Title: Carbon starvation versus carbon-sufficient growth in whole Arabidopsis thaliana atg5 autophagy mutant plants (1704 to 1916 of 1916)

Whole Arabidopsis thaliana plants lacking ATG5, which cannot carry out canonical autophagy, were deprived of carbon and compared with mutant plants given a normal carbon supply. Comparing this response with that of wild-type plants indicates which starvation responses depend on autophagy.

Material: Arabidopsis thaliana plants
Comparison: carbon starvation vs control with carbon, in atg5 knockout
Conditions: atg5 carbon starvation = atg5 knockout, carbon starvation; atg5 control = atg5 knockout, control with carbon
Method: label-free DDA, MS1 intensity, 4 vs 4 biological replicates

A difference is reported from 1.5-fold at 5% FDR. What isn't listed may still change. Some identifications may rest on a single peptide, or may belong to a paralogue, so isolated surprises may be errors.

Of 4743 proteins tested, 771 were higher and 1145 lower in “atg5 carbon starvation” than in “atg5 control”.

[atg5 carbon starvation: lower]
Programmed cell death protein 2 C-terminal domain-containing protein (At5g64830) [AT5G64830] | 1.7x, 4/4 agree, q=0.0005
Thylakoid lumenal protein TL20.3, chloroplastic (TL20.3) [Q8H1Q1] | 1.7x, 4/4 agree, q=0.04
TRAPP-interacting plant protein (At3g17900) [AT3G17900] | 1.7x, 4/4 agree, q=0.05
Aldehyde dehydrogenase family 3 member F1 (ALDH3F1) [Q70E96] | 1.7x, 4/4 agree, q=0.002
RNA pseudouridine synthase 2, chloroplastic (At1g76050) [Q3ECD0] | 1.7x, 4/4 agree, q=0.01
Nuclear cap-binding protein subunit 2 (CBP20) [Q9XFD1] | 1.7x, 4/4 agree, q=0.001
PsbP domain-containing protein 5, chloroplastic (PPD5) [P82715] | 1.7x, 4/4 agree, q=0.002
Peroxidase 56 (PER56) [Q9LXG3] | 1.7x, 4/4 agree, q=0.004
Oleoyl-acyl carrier protein thioesterase 1, chloroplastic (FATA) [Q42561] | 1.7x, 4/4 agree, q=0.0004
Ribosomal RNA-processing protein 43 (At1g60080) [AT1G60080] | 1.7x, 4/4 agree, q=0.005
EMBRYO DEFECTIVE 2785 (At2g31060) [AT2G31060] | 1.7x, 4/4 agree, q=6e-05
Ribulose bisphosphate carboxylase small subunit 1A, chloroplastic (RBCS-1A) [P10795] | 1.7x, 4/4 agree, q=3e-05
Actin-depolymerizing factor 4 (ADF4) [Q9ZSK3] | 1.7x, 4/4 agree, q=0.0001
AT2G20930 protein (At2g20930) [AT2G20930] | 1.7x, 4/4 agree, q=0.0001
Protein LPA3 (LPA3) [Q8H0W0] | 1.7x, 4/4 agree, q=3e-05
Glutamine synthetase, chloroplastic/mitochondrial (GLN2) [Q43127] | 1.7x, 4/4 agree, q=2e-05
eukaryotic translation initiation factor 2 gamma subunit (At1g04170) [AT1G04170] | 1.7x, 4/4 agree, q=0.0001
CTP synthase 2, embryo defective 2742 (AT3G12670.1) | 1.7x, 4/4 agree, q=8e-05
tetratricopeptide repeat 1 (AT4G30480.2) | 1.7x, 4/4 agree, q=0.0005
Eukaryotic translation initiation factor 3 subunit M (At3g02200) [AT3G02200] | 1.7x, 4/4 agree, q=5e-06
Probable elongation factor 1-gamma 1 (At1g09640) [O04487] | 1.7x, 4/4 agree, q=0.02
Domain of unknown function (DUF3598) (At3g29185) [AT3G29185] | 1.7x, 4/4 agree, q=0.0001
At2g27680/F15K20.22 (At2g27680) [AT2G27680] | 1.7x, 4/4 agree, q=1e-05
MLO-like protein 2 (MLO2) [Q9SXB6] | 1.7x, 4/4 agree, q=0.03
Protein PHOX4 (PHOX4) [F4JTI1] | 1.7x, 4/4 agree, q=0.008
Protease Do-like 7 (DEGP7) [Q8RY22] | 1.7x, 4/4 agree, q=3e-05
PsbP-like protein 1, chloroplastic (PPL1) [P82538] | 1.7x, 4/4 agree, q=0.0008
Coiled-coil domain-containing protein (At1g16210) [AT1G16210] | 1.7x, 4/4 agree, q=5e-05
GDSL esterase/lipase At3g05180 (At3g05180) [Q9MAA1] | 1.7x, 4/4 agree, q=0.005
Protein RST1 (RST1) [Q7XZF5] | 1.7x, 4/4 agree, q=0.02
AT5g23390/T32G24_2 (At5g23390) [AT5G23390] | 1.7x, 4/4 agree, q=0.01
(thale cress) hypothetical protein (At1g28510) [AT1G28510] | 1.7x, 4/4 agree, q=0.005
Eukaryotic translation initiation factor 3 subunit F (TIF3F1) [O04202] | 1.7x, 4/4 agree, q=0.0001
Myosin heavy chain-related protein (At1g63300) [AT1G63300] | 1.7x, 4/4 agree, q=0.01
Ribulose bisphosphate carboxylase small subunit 3B, chloroplastic (RBCS-3B) [P10798] | 1.7x, 4/4 agree, q=2e-05
Carbamoyl phosphate synthase small chain, chloroplastic (CARA) [Q9LVW7] | 1.7x, 4/4 agree, q=6e-06
SKU5-similar 6, SKU5 SIMILAR 6 (At1g41830) [AT1G41830] | 1.7x, 4/4 agree, q=0.005
SVB-like (At1g09310) [AT1G09310] | 1.7x, 4/4 agree, q=1e-05
Mitochondrial import inner membrane translocase subunit TIM8 (TIM8) [Q9XGY4] | 1.7x, 4/4 agree, q=0.003
GDSL esterase/lipase At1g28580 (At1g28580) [Q9FXJ2] | 1.7x, 4/4 agree, q=0.01
1,4-alpha-glucan-branching enzyme 2-2, chloroplastic/amyloplastic (SBE2.2) [Q9LZS3] | 1.7x, 4/4 agree, q=2e-05
Protein translocase subunit SECA1, chloroplastic (SECA1) [Q9SYI0] | 1.7x, 4/4 agree, q=0.005
Probable aldo-keto reductase 2 (AGD2) [Q84M96] | 1.7x, 4/4 agree, q=0.0002
Protein TRIGALACTOSYLDIACYLGLYCEROL 2, chloroplastic (TGD2) [Q9LTR2] | 1.7x, 4/4 agree, q=0.0005
GrpE protein homolog 1, mitochondrial (Mge1) [Q9FLP3] | 1.7x, 4/4 agree, q=0.0008
Rhomboid-like protein 15 (RBL15) [Q8LB17] | 1.7x, 4/4 agree, q=0.01
CBS domain-containing protein CBSX1, chloroplastic (CBSX1) [O23193] | 1.7x, 4/4 agree, q=0.001
Protein TIC 20-II, chloroplastic (TIC20-II) [O82251] | 1.7x, 4/4 agree, q=0.005
Cytochrome b559 subunit alpha (psbE) [P56779] | 1.7x, 4/4 agree, q=0.0001
Non-specific lipid transfer protein GPI-anchored 11 (LTPG11) [Q9ZQI8] | 1.7x, 4/4 agree, q=0.0002
Monothiol glutaredoxin-S14, chloroplastic (GRXS14) [Q84Y95] | 1.7x, 4/4 agree, q=0.003
BIIDXI-like protein At5g11420 (At5g11420) [Q9LYE7] | 1.7x, 4/4 agree, q=0.0004
S1 RNA-binding ribosomal protein 1 (AT3G23700.1) | 1.7x, 4/4 agree, q=6e-05
Fructose-bisphosphate aldolase 2, chloroplastic (FBA2) [Q944G9] | 1.7x, 4/4 agree, q=2e-05
Heat shock factor-binding protein (HSBP) [Q8GW48] | 1.7x, 4/4 agree, q=0.0004
NAD(P)H-quinone oxidoreductase subunit J, chloroplastic (ndhJ) [P56754] | 1.7x, 4/4 agree, q=0.0008
DNA gyrase subunit B, mitochondrial (GYRBM) [Q94BZ7] | 1.7x, 4/4 agree, q=0.01
unknown protein. (At2g21385) [AT2G21385] | 1.7x, 4/4 agree, q=9e-05
Glutamyl-tRNA(Gln) amidotransferase subunit A, chloroplastic/mitochondrial (GATA) [Q9LI77] | 1.7x, 4/4 agree, q=0.0004
Probable methyltransferase PMT8 (At1g04430) [Q940J9] | 1.7x, 4/4 agree, q=0.0003
AIG2-like protein C (AIG2LC) [A2RVS4] | 1.7x, 4/4 agree, q=0.0005
GDSL esterase/lipase At1g29670 (At1g29670) [Q9C7N4] | 1.7x, 4/4 agree, q=0.005
Bystin (ENP1) [Q8RWS4] | 1.7x, 4/4 agree, q=5e-05
AT5G08540.1 | 1.7x, 4/4 agree, q=0.001
TLR4 regulator/MIR-interacting MSAP protein (At1g42480) [AT1G42480] | 1.7x, 4/4 agree, q=0.0001
Protein CHLORORESPIRATORY REDUCTION 6, chloroplastic (CRR6) [O82258] | 1.7x, 4/4 agree, q=0.0001
Uncharacterized protein At3g52155, chloroplastic (At3g52155) [Q94BY1] | 1.7x, 4/4 agree, q=0.03
(thale cress) hypothetical protein (At5g09270) [AT5G09270] | 1.7x, 4/4 agree, q=0.02
NAP1-related protein 2 (NRP2) [Q8LC68] | 1.7x, 4/4 agree, q=0.007
Ras-related protein RABA1a (RABA1A) [P28185] | 1.7x, 4/4 agree, q=0.0007
Peptide methionine sulfoxide reductase B1, chloroplastic (MSRB1) [Q9C8M2] | 1.7x, 4/4 agree, q=0.004
Heat shock protein 90-5, chloroplastic (HSP90-5) [Q9SIF2] | 1.7x, 4/4 agree, q=2e-06
Ribonuclease III domain-containing protein RNC1, chloroplastic (RNC1) [Q9SZV0] | 1.7x, 4/4 agree, q=8e-05
Sedoheptulose-1,7-bisphosphatase, chloroplastic (At3g55800) [P46283] | 1.7x, 4/4 agree, q=6e-05
Actin-depolymerizing factor 1 (ADF1) [Q39250] | 1.7x, 4/4 agree, q=0.0003
Probable protein phosphatase 2C 22 (At2g25620) [Q9SLA1] | 1.7x, 4/4 agree, q=0.001
Glutamyl-tRNA(Gln) amidotransferase subunit C, chloroplastic/mitochondrial (GATC) [F4JV80] | 1.7x, 4/4 agree, q=0.0003
Phototropin-1 (PHOT1) [O48963] | 1.7x, 4/4 agree, q=0.002
Cytochrome B5 isoform C (CYTB5-C) [Q9ZNV4] | 1.7x, 4/4 agree, q=6e-05
Large ribosomal subunit protein bL32c (rpl32) [P61847] | 1.7x, 4/4 agree, q=0.0002
NADPH-dependent alkenal/one oxidoreductase, chloroplastic (AOR) [Q9ZUC1] | 1.6x, 4/4 agree, q=0.0002
TORTIFOLIA 2, tubulin alpha-4 chain (At1g04820) [AT1G04820] | 1.6x, 4/4 agree, q=5e-06
Carotenoid 9,10(9',10')-cleavage dioxygenase 1 (CCD1) [O65572] | 1.6x, 4/4 agree, q=0.0003
AT4G20760.2 | 1.6x, 4/4 agree, q=0.004
ATPase 1, plasma membrane-type (AHA1) [P20649] | 1.6x, 4/4 agree, q=0.02
CRM-domain containing factor CFM2, chloroplastic (CFM2) [Q8L7C2] | 1.6x, 4/4 agree, q=0.001
Nucleosome assembly protein 1;3 (NAP1;3) [Q94K07] | 1.6x, 4/4 agree, q=0.001
Nitrate reductase [NADH] 2 (NIA2) [P11035] | 1.6x, 4/4 agree, q=3e-05
4-hydroxy-tetrahydrodipicolinate synthase 2, chloroplastic (DHDPS2) [Q9FVC8] | 1.6x, 4/4 agree, q=3e-05
Copper transporter 5 (COPT5) [Q93VM8] | 1.6x, 4/4 agree, q=0.01
PsbP domain-containing protein 6, chloroplastic (PPD6) [Q9LXX5] | 1.6x, 4/4 agree, q=0.002
Small ribosomal subunit protein uS11m (NFD3) [Q8VZT8] | 1.6x, 4/4 agree, q=0.0003
Fructose-1,6-bisphosphatase 1, chloroplastic (CFBP1) [P25851] | 1.6x, 4/4 agree, q=8e-05
Germin-like protein subfamily 3 member 3 (GER3) [P94072] | 1.6x, 4/4 agree, q=0.0003
ATPase 2, plasma membrane-type (AHA2) [P19456] | 1.6x, 4/4 agree, q=0.0008
Photosystem I reaction center subunit IV A, chloroplastic (PSAE1) [Q9S831] | 1.6x, 4/4 agree, q=0.0009
Flavin-containing monooxygenase FMO GS-OX1 (FMOGS-OX1) [Q9SS04] | 1.6x, 4/4 agree, q=0.0007
Protein STRICTOSIDINE SYNTHASE-LIKE 12 (SSL12) [P94111] | 1.6x, 4/4 agree, q=0.0003
Ribonuclease TUDOR 1 (TSN1) [Q8VZG7] | 1.6x, 4/4 agree, q=6e-06
3-isopropylmalate dehydratase small subunit 3 (SSU3) [Q9LYT7] | 1.6x, 4/4 agree, q=4e-05
Transducin/WD40 repeat-like superfamily protein (At4g18905) [AT4G18905] | 1.6x, 4/4 agree, q=0.02
Receptor-like kinase TMK3 (TMK3) [Q9SIT1] | 1.6x, 4/4 agree, q=0.0001
Protein mago nashi homolog (MAGO) [O23676] | 1.6x, 4/4 agree, q=0.002
Receptor-like protein kinase FERONIA (FER) [Q9SCZ4] | 1.6x, 4/4 agree, q=0.0001
E3 UFM1-protein ligase 1 homolog (At3g46220) [Q9LX73] | 1.6x, 4/4 agree, q=0.02
Lectin-like protein At3g16530 (At3g16530) [Q9LK72] | 1.6x, 4/4 agree, q=0.0007
Glycerol-3-phosphate dehydrogenase [NAD(+)] 1, chloroplastic (DHAPRD) [Q9SCX9] | 1.6x, 4/4 agree, q=0.002
Transmembrane protein (At3g12650) [AT3G12650] | 1.6x, 4/4 agree, q=0.03
Rab escort protein 1 (REP) [Q8LLD4] | 1.6x, 4/4 agree, q=0.003
Expressed protein (At2g33845) [AT2G33845] | 1.6x, 4/4 agree, q=0.0004
1,4-alpha-glucan-branching enzyme 2-1, chloroplastic/amyloplastic (SBE2.1) [O23647] | 1.6x, 4/4 agree, q=0.003
Bet1-like protein At4g14600 (At4g14600) [Q8VXX9] | 1.6x, 4/4 agree, q=0.01
AT5G46870.2 | 1.6x, 4/4 agree, q=0.02
Eukaryotic translation initiation factor 3 subunit E (TIF3E1) [Q9C5Z3] | 1.6x, 4/4 agree, q=3e-05
Protein TIC 40, chloroplastic (TIC40) [Q9FMD5] | 1.6x, 4/4 agree, q=0.0003
Plant UBX domain-containing protein 5 (PUX5) [Q7Y175] | 1.6x, 4/4 agree, q=0.0001
(thale cress) hypothetical protein (At1g09150) [AT1G09150] | 1.6x, 4/4 agree, q=0.001
Putative respiratory burst oxidase homolog protein J (RBOHJ) [Q9LZU9] | 1.6x, 4/4 agree, q=0.001
Uncharacterized protein At2g34160 (At2g34160) [O22969] | 1.6x, 4/4 agree, q=0.002
UBA domain-containing protein (At1g04850) [AT1G04850] | 1.6x, 4/4 agree, q=0.006
Small ribosomal subunit protein uS19x (RPS15D) [Q9FY64] | 1.6x, 4/4 agree, q=0.02
(thale cress) hypothetical protein (At3g48140) [AT3G48140] | 1.6x, 4/4 agree, q=0.0006
Class V chitinase (ChiC) [O81862] | 1.6x, 4/4 agree, q=0.0003
Elongation factor 1-beta 1 (At5g12110) [Q84WM9] | 1.6x, 4/4 agree, q=0.04
Probable pre-mRNA-splicing factor ATP-dependent RNA helicase DEAH3 (At2g47250) [O22899] | 1.6x, 4/4 agree, q=0.006
CCR(Cinnamoyl coA:NADP oxidoreductase)-like 2 (At2g33600) [AT2G33600] | 1.6x, 4/4 agree, q=0.02
Eukaryotic peptide chain release factor subunit 1-2 (ERF1-2) [Q9LPV8] | 1.6x, 4/4 agree, q=1e-05
Vacuolar protein sorting-associated protein 45 homolog (VPS45) [O49048] | 1.6x, 4/4 agree, q=0.004
At1g43860 (At1g43860) [AT1G43860] | 1.6x, 4/4 agree, q=0.03
AT3G50590.1 | 1.6x, 4/4 agree, q=0.004
PLAT domain-containing protein 2 (PLAT2) [Q9SIE7] | 1.6x, 4/4 agree, q=0.0001
Ras-related protein RABA4b (RABA4B) [Q9SMQ6] | 1.6x, 4/4 agree, q=0.001
NADPH-dependent pterin aldehyde reductase (At1g10310) [Q9SY73] | 1.6x, 4/4 agree, q=0.001
Oxysterol-binding protein-related protein 3B (ORP3B) [Q9SR33] | 1.6x, 4/4 agree, q=0.0003
Cleavage and polyadenylation specificity factor subunit 1 (CPSF160) [Q9FGR0] | 1.6x, 4/4 agree, q=0.01
Non-specific lipid transfer protein GPI-anchored 13 (LTPG13) [O64864] | 1.6x, 4/4 agree, q=0.008
cAMP-regulated phosphoprotein 19-related protein (At1g69510) [AT1G69510] | 1.6x, 4/4 agree, q=0.0002
GDSL esterase/lipase ESM1 (ESM1) [Q9LJG3] | 1.6x, 4/4 agree, q=0.0003
Probable pinoresinol-lariciresinol reductase 3 (PLR3) [O65679] | 1.6x, 4/4 agree, q=0.001
Ribulose bisphosphate carboxylase small subunit 1B, chloroplastic (RBCS-1B) [P10796] | 1.6x, 4/4 agree, q=9e-05
Rhodanese-like domain-containing protein 4, chloroplastic (STR4) [Q9M158] | 1.6x, 4/4 agree, q=0.003
Ribulose bisphosphate carboxylase large chain (rbcL) [O03042] | 1.6x, 4/4 agree, q=4e-05
Plant UBX domain-containing protein 8 (PUX8) [F4JPR7] | 1.6x, 4/4 agree, q=0.006
Chlorophyll a-b binding protein 3, chloroplastic (LHCB3) [Q9S7M0] | 1.6x, 4/4 agree, q=0.0006
V-type proton ATPase subunit c''2 (VHA-c''2) [Q9SLA2] | 1.6x, 4/4 agree, q=0.03
Probable 2-oxoacid dependent dioxygenase (GSL-OH) [Q9SKK4] | 1.6x, 4/4 agree, q=0.0001
H/ACA ribonucleoprotein complex subunit 4 (CBF5) [Q9LD90] | 1.6x, 4/4 agree, q=0.002
Ferredoxin-thioredoxin reductase subunit A2, chloroplastic (FTRA2) [Q8LBP6] | 1.6x, 4/4 agree, q=0.001
ATP sulfurylase 4, chloroplastic (APS4) [Q9S7D8] | 1.6x, 4/4 agree, q=2e-05
Pentatricopeptide repeat-containing protein At2g15690, mitochondrial (PCMP-H66) [Q9ZQE5] | 1.6x, 4/4 agree, q=0.01
Cytosolic sulfotransferase 16 (SOT16) [Q9C9D0] | 1.6x, 4/4 agree, q=8e-05
Non-specific lipid transfer protein GPI-anchored 5 (LTPG5) [Q9LJ86] | 1.6x, 4/4 agree, q=0.003
Uncharacterized protein (At4g31875) [AT4G31875] | 1.6x, 3/3 agree, q=0.02
Cold shock protein 1 (CSP1) [O65639] | 1.6x, 4/4 agree, q=7e-05
ABC transporter D family member 1 (ABCD1) [Q94FB9] | 1.6x, 4/4 agree, q=0.003
Uncharacterized protein At1g76010 (At1g76010) [AT1G76010] | 1.6x, 4/4 agree, q=0.001
Serine hydroxymethyltransferase 3, chloroplastic (SHM3) [Q94JQ3] | 1.6x, 4/4 agree, q=2e-06
Phosphoenolpyruvate/phosphate translocator 1, chloroplastic (PPT1) [Q8RXN3] | 1.6x, 4/4 agree, q=0.004
UDP-D-apiose/UDP-D-xylose synthase 2 (AXS2) [Q9SGE0] | 1.6x, 4/4 agree, q=6e-06
Peptidyl-prolyl cis-trans isomerase FKBP13, chloroplastic (FKBP13) [Q9SCY2] | 1.6x, 4/4 agree, q=0.0006
Alanine--tRNA ligase, chloroplastic/mitochondrial (EMB86) [Q9FFC7] | 1.6x, 4/4 agree, q=0.0001
3-isopropylmalate dehydratase large subunit, chloroplastic (IIL1) [Q94AR8] | 1.6x, 4/4 agree, q=5e-05
S-adenosyl-L-methionine-dependent methyltransferases superfamily protein (At3g60910) [AT3G60910] | 1.6x, 4/4 agree, q=0.01
Brefeldin A-inhibited guanine nucleotide-exchange protein 2 (BIG2) [Q9LZX8] | 1.6x, 4/4 agree, q=0.01
Probable ADP-ribosylation factor GTPase-activating protein AGD9 (AGD9) [Q9FIQ0] | 1.6x, 4/4 agree, q=0.0003
Protein CLP1 homolog (CLPS3) [Q9SR06] | 1.6x, 4/4 agree, q=0.001
ARM repeat superfamily protein (At5g36230) [AT5G36230] | 1.6x, 4/4 agree, q=6e-05
Low-temperature-induced 78 kDa protein (RD29A) [Q06738] | 1.6x, 4/4 agree, q=0.02
Ribulose-5-phosphate-3-epimerase, chloroplastic (RPE) [Q9SAU2] | 1.6x, 4/4 agree, q=0.0001
FAM136A-like protein (DUF842) (At1g05730) [AT1G05730] | 1.6x, 4/4 agree, q=0.02
rRNA 2'-O-methyltransferase fibrillarin 1 (FIB1) [Q9FEF8] | 1.6x, 4/4 agree, q=0.0001
Dolichyl-diphosphooligosaccharide--protein glycosyltransferase subunit 1A (OST1A) [Q9SFX3] | 1.6x, 4/4 agree, q=0.001
Eukaryotic translation initiation factor 4E-1 (EIF4E1) [O23252] | 1.5x, 4/4 agree, q=0.002
Nuclear cap-binding protein subunit 1 (ABH1) [Q9SIU2] | 1.5x, 4/4 agree, q=0.0002
Cyclin-dependent kinases regulatory subunit 2 (CKS2) [Q9SJJ5] | 1.5x, 4/4 agree, q=0.04
Pyridoxal phosphate homeostasis protein (At4g26860) [AT4G26860] | 1.5x, 3/3 agree, q=0.01
Probable sodium/metabolite cotransporter BASS4, chloroplastic (BASS4) [F4IZC4] | 1.5x, 4/4 agree, q=0.01
(thale cress) hypothetical protein (At3g59980) [AT3G59980] | 1.5x, 4/4 agree, q=8e-05
Cysteine proteinase inhibitor 4 (CYS4) [Q84WT8] | 1.5x, 4/4 agree, q=0.002
(thale cress) hypothetical protein (At5g52960) [AT5G52960] | 1.5x, 4/4 agree, q=0.0003
Plastidial pyruvate kinase 1, chloroplastic (PKP1) [Q9LIK0] | 1.5x, 4/4 agree, q=2e-05
DEFICIENT IN CUTIN FERULATE (AT3G48720.1) | 1.5x, 4/4 agree, q=0.0004
Protein disulfide-isomerase LQY1, chloroplastic (LQY1) [Q8GSJ6] | 1.5x, 4/4 agree, q=0.002
AT5g14910/F2G14_30 (At5g14910) [AT5G14910] | 1.5x, 4/4 agree, q=0.001
ATP synthase subunit delta', mitochondrial (At5g47030) [Q96252] | 1.5x, 4/4 agree, q=0.004
Tetraspanin-18 (TOM2AH2) [Q93XY5] | 1.5x, 4/4 agree, q=0.03
Photosystem II reaction center protein H (psbH) [P56780] | 1.5x, 4/4 agree, q=1e-05
Peptidyl-prolyl cis-trans isomerase CYP71 (CYP71) [Q8W4D0] | 1.5x, 4/4 agree, q=0.0009
Nascent polypeptide-associated complex subunit alpha-like protein 4 (At4g10480) [Q9SZY1] | 1.5x, 4/4 agree, q=0.001
Trifunctional UDP-glucose 4,6-dehydratase/UDP-4-keto-6-deoxy-D-glucose 3,5-epimerase/UDP-4-keto-L-rhamnose-reductase RHM2 (RHM2) [Q9LPG6] | 1.5x, 4/4 agree, q=6e-05
Protein STRICTOSIDINE SYNTHASE-LIKE 8 (SSL8) [Q9M1J7] | 1.5x, 4/4 agree, q=0.01
SKU5 similar 17 (AT5G66920.1) | 1.5x, 4/4 agree, q=0.003
K Homology domain-containing protein (At2g25970) [AT2G25970] | 1.5x, 4/4 agree, q=0.0007
RNA-binding (RRM/RBD/RNP motifs) family protein (At1g01080) [AT1G01080] | 1.5x, 4/4 agree, q=2e-05
Starch synthase 1, chloroplastic/amyloplastic (SS1) [Q9FNF2] | 1.5x, 4/4 agree, q=4e-05
Sm-like protein LSM4 (LSM4) [F4K4E3] | 1.5x, 4/4 agree, q=0.0001
Protein WVD2-like 5 (WDL5) [Q94C48] | 1.5x, 4/4 agree, q=0.04
Tubulin alpha-1 chain (TUBA1) [P11139] | 1.5x, 4/4 agree, q=0.02
S-adenosyl-L-methionine-dependent methyltransferases superfamily protein (At1g55450) [AT1G55450] | 1.5x, 4/4 agree, q=0.0003
Large ribosomal subunit protein uL22c (rpl22) [P56795] | 1.5x, 4/4 agree, q=0.0004
Mitochondrial import inner membrane translocase subunit TIM50 (TIM50) [Q8VYE2] | 1.5x, 4/4 agree, q=0.0007
Protein PLASTID TRANSCRIPTIONALLY ACTIVE 12, chloroplastic (PTAC12) [F4IHY7] | 1.5x, 4/4 agree, q=0.004
Probable xyloglucan endotransglucosylase/hydrolase protein 7 (XTH7) [Q8LER3] | 1.5x, 4/4 agree, q=0.002
5-enolpyruvylshikimate-3-phosphate synthase (AT1G48860.1) | 1.5x, 4/4 agree, q=0.0001
(thale cress) hypothetical protein (At5g19140) [AT5G19140] | 1.5x, 4/4 agree, q=0.0008
AT5g42220/K5J14_2 (At5g42220) [AT5G42220] | 1.5x, 4/4 agree, q=0.005
AT4g12340/T4C9_180 (At4g12340) [AT4G12340] | 1.5x, 4/4 agree, q=0.01
Protein TONNEAU 1a (TON1A) [Q9FQ25] | 1.5x, 4/4 agree, q=0.04
Geranylgeranyl diphosphate reductase, chloroplastic (CHLP) [Q9CA67] | 1.5x, 4/4 agree, q=0.0002
Protein TIC110, chloroplastic (TIC110) [Q8LPR9] | 1.5x, 4/4 agree, q=0.002
ABC transporter G family member 36 (ABCG36) [Q9XIE2] | 1.5x, 4/4 agree, q=0.007
Ubiquitin carboxyl-terminal hydrolase 4 (UBP4) [Q8LAM0] | 1.5x, 4/4 agree, q=0.02
At2g28430/T1B3.5 (At2g28430) [AT2G28430] | 1.5x, 4/4 agree, q=0.01